## ptr-4 PaTched Related family in Caenorhabditis elegans

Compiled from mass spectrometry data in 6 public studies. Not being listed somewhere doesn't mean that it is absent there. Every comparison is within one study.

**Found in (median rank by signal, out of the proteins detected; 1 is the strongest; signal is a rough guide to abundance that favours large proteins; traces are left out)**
* young adult: #2400 of 4900 (1 study)

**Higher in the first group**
* L3 larvae (exiting dauer) vs dauer larvae [whole daf-2(e1370) mutant Caenorhabditis elegans larvae]: quantified only in L3 larva (n=3)
* ufd-3 mutant vs wild type [whole Caenorhabditis elegans worms]: 8.1× (n=3)

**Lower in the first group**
* UV-B (60 mJ/cm2, 6 h) vs mock treatment [whole L1 larvae of Caenorhabditis elegans (wild type N2)]: 3.5× (n=5)
* UV-B (60 mJ/cm2, 6 h) vs mock treatment [whole L1 larvae of Caenorhabditis elegans lin-52(n771) mutants]: 5× (n=5)
* cisplatin (300 ug/ml, 6 h) vs untreated [1-day-old adult Caenorhabditis elegans wild-type worms]: 3.7× (n=4)
* cisplatin (300 ug/ml, 6 h) vs untreated, in sek-1 mutants [1-day-old adult Caenorhabditis elegans sek-1 mutant worms]: 2.6× (n=4)

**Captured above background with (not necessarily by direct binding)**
* SUTU-7::TurboID pull-down vs SEC-61.B TurboID control [streptavidin pull-downs of biotinylated proteins from whole L4/young adult Caenorhabditis elegans MP3 strain]: quantified only in SUTU-7 bait (n=3)